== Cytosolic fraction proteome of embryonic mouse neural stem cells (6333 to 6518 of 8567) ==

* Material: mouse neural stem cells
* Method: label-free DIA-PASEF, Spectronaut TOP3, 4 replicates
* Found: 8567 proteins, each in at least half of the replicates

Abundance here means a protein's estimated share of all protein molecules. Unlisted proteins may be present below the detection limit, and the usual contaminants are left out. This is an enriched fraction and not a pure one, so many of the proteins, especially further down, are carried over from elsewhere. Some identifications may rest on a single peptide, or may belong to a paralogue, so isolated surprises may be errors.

Gene	Name	Share (ppm)	Seen in	Usual location
Slc31a1	High affinity copper uptake protein 1	8.8	4/4	cell membrane and early endosome membrane
Ror2	Tyrosine-protein kinase transmembrane receptor ROR2	8.8	4/4	cell membrane
Masp1	Mannan-binding lectin serine protease 1	8.8	4/4	secreted
Ppp1r12b	Protein phosphatase 1 regulatory subunit 12B	8.8	4/4	cytoplasm and cytoskeleton
Nhsl1	NHS-like protein 1	8.8	4/4	
Foxo3	Forkhead box protein O3	8.8	4/4	cytoplasm and cytosol
Erlin1	Erlin-1	8.8	4/4	endoplasmic reticulum
Smpdl3b	Acid sphingomyelinase-like phosphodiesterase 3b	8.8	4/4	secreted and cell membrane
Cant1	Soluble calcium-activated nucleotidase 1	8.8	3/4	endoplasmic reticulum and Golgi
Cldnd1	Claudin domain-containing protein 1	8.8	4/4	cell junction and tight junction
Hpca	Neuron-specific calcium-binding protein hippocalcin	8.8	4/4	cytoplasm and cytosol
Mknk1	MAP kinase-interacting serine/threonine-protein kinase 1	8.8	4/4	
Selenos	Selenoprotein S	8.8	4/4	endoplasmic reticulum and cytoplasm
Endog	Endonuclease G, mitochondrial	8.8	4/4	mitochondrion
Rras2	Ras-related protein R-Ras2	8.8	4/4	cell membrane and Golgi
Gmip	GEM-interacting protein	8.8	4/4	
Arfrp1	ADP-ribosylation factor-related protein 1	8.8	4/4	Golgi
Fam114a1	Protein Noxp20	8.8	4/4	cytoplasm
Armc5	Armadillo repeat-containing protein 5	8.7	4/4	nucleus and chromosome
Mettl17	Ribosome assembly protein METTL17, mitochondrial	8.7	4/4	mitochondrion
Mb21d2	Nucleotidyltransferase MB21D2	8.7	4/4	
Wdr59	GATOR2 complex protein WDR59	8.7	4/4	lysosome
Rgp1	RAB6A-GEF complex partner protein 2	8.7	4/4	cytoplasm and cytosol
Alg13	UDP-N-acetylglucosamine transferase subunit ALG13	8.7	4/4	endoplasmic reticulum
Rbfox2	RNA binding protein fox-1 homolog 2	8.7	4/4	nucleus and cytoplasm
Sft2d2	Vesicle transport protein SFT2B	8.7	4/4	membrane
Nlrp6	NACHT, LRR and PYD domains-containing protein 6	8.7	3/4	cytoplasm and inflammasome
Epg5	Ectopic P granules protein 5 homolog	8.7	4/4	cytoplasm and perinuclear region
Ston1	Stonin-1	8.7	4/4	cytoplasm and membrane
Atxn1l	Ataxin-1-like	8.7	4/4	nucleus and cell projection
Snap25	Synaptosomal-associated protein 25	8.7	4/4	cytoplasm and perinuclear region
Edem3	ER degradation-enhancing alpha-mannosidase-like protein 3	8.7	4/4	endoplasmic reticulum
Slc12a9	Solute carrier family 12 member 9	8.7	4/4	cell membrane and lysosome
Opa3	Optic atrophy 3 protein homolog	8.7	4/4	mitochondrion
Hint3	Adenosine 5'-monophosphoramidase HINT3	8.6	4/4	cytoplasm and nucleus
Cbx8	Chromobox protein homolog 8	8.6	4/4	nucleus and chromosome
Srxn1	Sulfiredoxin-1	8.6	4/4	cytoplasm
Ap1g2	AP-1 complex subunit gamma-like 2	8.6	4/4	Golgi and cytoplasmic vesicle membrane
Vps9d1	VPS9 domain-containing protein 1	8.6	4/4	
Notch2	Neurogenic locus notch homolog protein 2	8.6	4/4	cell membrane and nucleus
Tmed8	Protein TMED8	8.6	4/4	
Patj	InaD-like protein	8.6	4/4	cell junction and tight junction
Mpped1	Metallophosphoesterase domain-containing protein 1	8.6	4/4	
Psen1	Presenilin-1	8.6	4/4	endoplasmic reticulum and Golgi
Serinc3	Serine incorporator 3	8.6	4/4	cell membrane and Golgi
Usp54	Ubiquitin carboxyl-terminal hydrolase 54	8.6	4/4	
Lactb	Serine beta-lactamase-like protein LACTB, mitochondrial	8.6	4/4	mitochondrion
Fbxo7	F-box only protein 7	8.6	4/4	cytoplasm and nucleus
Fbxl6	F-box/LRR-repeat protein 6	8.6	4/4	
L1cam	Neural cell adhesion molecule L1	8.6	4/4	cell membrane and cell projection
Crtc3	CREB-regulated transcription coactivator 3	8.6	4/4	nucleus and cytoplasm
Tox3	TOX high mobility group box family member 3	8.6	4/4	nucleus
Sncg	Gamma-synuclein	8.6	4/4	cytoplasm and perinuclear region
Uaca	Uveal autoantigen with coiled-coil domains and ankyrin repeats	8.6	4/4	nucleus and cytoplasm
Rab11fip3	Rab11 family-interacting protein 3	8.6	4/4	recycling endosome membrane and cytoplasm
Apba1	Amyloid-beta A4 precursor protein-binding family A member 1	8.6	4/4	cytoplasm and perinuclear region
Mafg	Transcription factor MafG	8.6	4/4	nucleus
Rrp36	Ribosomal RNA processing protein 36 homolog	8.6	4/4	nucleus and nucleolus
Mxra7	Matrix-remodeling-associated protein 7	8.6	4/4	membrane
Ptpmt1	Phosphatidylglycerophosphatase and protein-tyrosine phosphatase 1	8.6	4/4	mitochondrion
Btbd7	BTB/POZ domain-containing protein 7	8.6	4/4	nucleus
Usp3	Ubiquitin carboxyl-terminal hydrolase 3	8.6	4/4	nucleus and cytoplasm
Shprh	E3 ubiquitin-protein ligase SHPRH	8.6	4/4	
Zc3h8	Zinc finger CCCH domain-containing protein 8	8.6	4/4	nucleus
Zc3hav1	Zinc finger CCCH-type antiviral protein 1	8.6	4/4	cytoplasm and nucleus
Rwdd2b	RWD domain-containing protein 2B	8.6	4/4	
Rif1	Telomere-associated protein RIF1	8.5	4/4	nucleus and chromosome
Prnp	Major prion protein	8.5	4/4	cell membrane and Golgi
Phc1	Polyhomeotic-like protein 1	8.5	4/4	nucleus
Fbxl3	F-box/LRR-repeat protein 3	8.5	4/4	nucleus and cytoplasm
Lpar2	Lysophosphatidic acid receptor 2	8.5	4/4	cell surface and cell membrane
Txndc15	Thioredoxin domain-containing protein 15	8.5	4/4	cell projection and cilium membrane
Fam177a1	Protein FAM177A1	8.5	4/4	
Smpd1	Sphingomyelin phosphodiesterase	8.5	4/4	lysosome and lipid droplet
Cers1	Ceramide synthase 1	8.5	4/4	endoplasmic reticulum
Nicn1	Nicolin-1	8.5	4/4	nucleus
Stk16	Serine/threonine-protein kinase 16	8.5	4/4	cytoplasm and perinuclear region
Phaf1	Phagosome assembly factor 1	8.5	4/4	cytoplasm and preautophagosomal structure
Rtn4ip1	NAD(P)H oxidoreductase RTN4IP1, mitochondrial	8.5	4/4	mitochondrion
Zscan20	Zinc finger and SCAN domain-containing protein 20	8.5	4/4	nucleus
Klhdc3	Kelch domain-containing protein 3	8.5	4/4	cytoplasm
Efnb3	Ephrin-B3	8.5	4/4	membrane
Mlxip	MLX-interacting protein	8.5	4/4	cytoplasm and nucleus
Prdm10	PR domain zinc finger protein 10	8.5	4/4	nucleus
Cast	Calpastatin	8.5	4/4	
Setmar	Histone-lysine N-methyltransferase SETMAR	8.5	4/4	nucleus and chromosome
Sox4	Transcription factor SOX-4	8.5	4/4	nucleus
Rps6kc1	Ribosomal protein S6 kinase delta-1	8.4	4/4	cytoplasm and membrane
C1qb	Complement C1q subcomponent subunit B	8.4	4/4	secreted and cell surface
Ei24	Etoposide-induced protein 2.4	8.4	4/4	nucleus and cytoplasm
Brwd1	Bromodomain and WD repeat-containing protein 1	8.4	4/4	cytoplasm and nucleus
Creg1	Protein CREG1	8.4	4/4	secreted
Setbp1	SET-binding protein	8.4	4/4	nucleus
Atg10	Ubiquitin-like-conjugating enzyme ATG10	8.4	4/4	cytoplasm
Rbm34	RNA-binding protein 34	8.4	4/4	nucleus and nucleolus
Osbpl3	Oxysterol-binding protein-related protein 3	8.4	4/4	endoplasmic reticulum and cytoplasm
Utp11	Probable U3 small nucleolar RNA-associated protein 11	8.4	4/4	nucleus and nucleolus
Accs	1-aminocyclopropane-1-carboxylate synthase-like protein 1	8.4	4/4	
Tradd	Tumor necrosis factor receptor type 1-associated DEATH domain protein	8.4	4/4	nucleus and cytoplasm
Bcl7c	B-cell CLL/lymphoma 7 protein family member C	8.4	4/4	
Bbs9	Protein PTHB1	8.4	4/4	cell projection and cilium membrane
Cnpy3	Protein canopy homolog 3	8.4	4/4	endoplasmic reticulum
Chml	Rab proteins geranylgeranyltransferase component A 2	8.4	4/4	cytoplasm and cytosol
Tomm40l	Mitochondrial import receptor subunit TOM40B	8.4	3/4	mitochondrion
Rab11a	Ras-related protein Rab-11A	8.4	4/4	cell membrane and endosome membrane
Sec14l1	SEC14-like protein 1	8.4	4/4	cytoplasm and Golgi
Alg10b	Dol-P-Glc:Glc(2)Man(9)GlcNAc(2)-PP-Dol alpha-1,2-glucosyltransferase	8.4	4/4	endoplasmic reticulum
Ap5s1	AP-5 complex subunit sigma-1	8.4	4/4	cytoplasm and cytosol
Baz1a	Bromodomain adjacent to zinc finger domain protein 1A	8.4	4/4	nucleus
Specc1	Cytospin-B	8.4	4/4	nucleus and membrane
Cox16	Cytochrome c oxidase assembly protein COX16 homolog, mitochondrial	8.4	4/4	mitochondrion
Smim7	Small integral membrane protein 7	8.4	3/4	membrane
Ptcd2	Pentatricopeptide repeat-containing protein 2, mitochondrial	8.3	4/4	mitochondrion
Pcdh19	Protocadherin-19	8.3	4/4	cell membrane
Fam111a	Serine protease FAM111A	8.3	4/4	nucleus and chromosome
Tulp4	Tubby-related protein 4	8.3	4/4	cytoplasm
Itsn2	Intersectin-2	8.3	4/4	cytoplasm
Dgkq	Diacylglycerol kinase theta	8.3	4/4	cytoplasm and cytosol
Rai1	Retinoic acid-induced protein 1	8.3	4/4	cytoplasm and nucleus
Srrm4	Serine/arginine repetitive matrix protein 4	8.3	4/4	nucleus
Serpina6	Corticosteroid-binding globulin	8.3	4/4	secreted
Fbxl15	F-box/LRR-repeat protein 15	8.3	4/4	cytoplasm
Sfxn5	Sideroflexin-5	8.3	4/4	mitochondrion
Rras	Ras-related protein R-Ras	8.3	4/4	cell membrane
Spg11	Spatacsin	8.3	4/4	cytoplasm and cytosol
Scai	Protein SCAI	8.3	4/4	membrane and nucleus
Dixdc1	Dixin	8.3	4/4	cell junction and focal adhesion
Ttll4	Tubulin monoglutamylase TTLL4	8.3	4/4	cytoplasm and cell projection
Crtc2	CREB-regulated transcription coactivator 2	8.3	4/4	cytoplasm and nucleus
Fras1	Extracellular matrix organizing protein FRAS1	8.3	4/4	cell membrane
Daam1	Disheveled-associated activator of morphogenesis 1	8.3	4/4	cytoplasm and cytoskeleton
Fbxl14	F-box/LRR-repeat protein 14	8.3	4/4	cytoplasm
Sox11	Transcription factor SOX-11	8.3	4/4	nucleus
Mrps14	Small ribosomal subunit protein uS14m	8.3	4/4	mitochondrion
Vma12	Vacuolar ATPase assembly protein VMA12	8.3	3/4	cytoplasmic vesicle and copi-coated vesicle membrane
Daglb	Diacylglycerol lipase-beta	8.3	4/4	cell membrane
Ptgis	Prostacyclin synthase	8.2	4/4	endoplasmic reticulum
Akap4	A-kinase anchor protein 4	8.2	3/4	cell projection and cilium
Magt1	Dolichyl-diphosphooligosaccharide--protein glycosyltransferase subunit MAGT1	8.2	4/4	cell membrane and endoplasmic reticulum
Agfg2	Arf-GAP domain and FG repeat-containing protein 2	8.2	4/4	
Epha3	Ephrin type-A receptor 3	8.2	4/4	cell membrane and secreted
Znf462	Zinc finger protein 462	8.2	4/4	nucleus
Mtss2	Protein MTSS 2	8.2	4/4	cytoplasm and cell projection
Grn	Progranulin	8.2	4/4	secreted and lysosome
Ralgps1	Ras-specific guanine nucleotide-releasing factor RalGPS1	8.2	4/4	cytoplasm and cell membrane
H3c1	Histone H3.1	8.2	4/4	nucleus and chromosome
Foxred1	FAD-dependent oxidoreductase domain-containing protein 1	8.2	4/4	mitochondrion
Ext2	Exostosin-2	8.2	3/4	Golgi and endoplasmic reticulum
Dnaaf9	Dynein axonemal assembly factor 9	8.2	4/4	
Mast4	Microtubule-associated serine/threonine-protein kinase 4	8.2	4/4	cytoplasm
Trdmt1	tRNA (cytosine(38)-C(5))-methyltransferase	8.2	4/4	cytoplasm
Cenpu	Centromere protein U	8.2	4/4	cytoplasm and nucleus
Ngrn	Neugrin	8.2	4/4	nucleus and secreted
Tbc1d22a	TBC1 domain family member 22A	8.2	4/4	
Rpusd4	Pseudouridylate synthase RPUSD4, mitochondrial	8.2	4/4	mitochondrion and nucleus
Dcaf12	DDB1- and CUL4-associated factor 12	8.2	4/4	cytoplasm and cytoskeleton
Kiaa1549	UPF0606 protein KIAA1549	8.2	4/4	membrane and cell projection
Cox6a1	Cytochrome c oxidase subunit 6A1, mitochondrial	8.2	4/4	mitochondrion
Amotl2	Angiomotin-like protein 2	8.2	4/4	recycling endosome and cytoplasm
Nlk	Serine/threonine-protein kinase NLK	8.2	4/4	nucleus and cytoplasm
Ddrgk1	DDRGK domain-containing protein 1	8.1	4/4	endoplasmic reticulum
Siae	Sialate O-acetylesterase	8.1	4/4	lysosome and cytoplasm
Dusp19	Dual specificity protein phosphatase 19	8.1	4/4	
Sdc2	Syndecan-2	8.1	4/4	membrane
Mrpl32	Large ribosomal subunit protein bL32m	8.1	4/4	mitochondrion
Syvn1	E3 ubiquitin-protein ligase synoviolin	8.1	4/4	endoplasmic reticulum
Sc5d	Lathosterol oxidase	8.1	3/4	endoplasmic reticulum
Agpat4	1-acyl-sn-glycerol-3-phosphate acyltransferase delta	8.1	4/4	endoplasmic reticulum
Dmrt3	Doublesex- and mab-3-related transcription factor 3	8.1	4/4	nucleus
Negr1	Neuronal growth regulator 1	8.1	4/4	cell membrane
Slc35f1	Solute carrier family 35 member F1	8.1	4/4	cytoplasmic vesicle and secretory vesicle
Spryd7	SPRY domain-containing protein 7	8.1	4/4	
Echdc2	Enoyl-CoA hydratase domain-containing protein 2, mitochondrial	8.1	4/4	mitochondrion
Mrm2	rRNA methyltransferase 2, mitochondrial	8.1	3/4	mitochondrion
Rint1	RAD50-interacting protein 1	8.1	4/4	cytoplasm and endoplasmic reticulum
Arln	Sarcoplasmic/endoplasmic reticulum calcium ATPase regulator ARLN	8.1	3/4	endoplasmic reticulum
Prdm8	PR domain zinc finger protein 8	8.1	4/4	nucleus
Ddx10	Probable ATP-dependent RNA helicase DDX10	8.1	4/4	cytoplasm and nucleus
Madd	MAP kinase-activating death domain protein	8.1	4/4	cell membrane and cytoplasm
Rasip1	Ras-interacting protein 1	8.1	4/4	cytoplasm and perinuclear region
Arid1a	AT-rich interactive domain-containing protein 1A	8.1	4/4	nucleus
Myo1e	Unconventional myosin-Ie	8.1	4/4	cytoplasm and cell junction
Otud3	OTU domain-containing protein 3	8.1	4/4	cytoplasm and nucleus
Arhgef39	Rho guanine nucleotide exchange factor 39	8.1	4/4	cell membrane
Trim59	Tripartite motif-containing protein 59	8.1	4/4	endoplasmic reticulum
Prrx1	Paired mesoderm homeobox protein 1	8.1	4/4	nucleus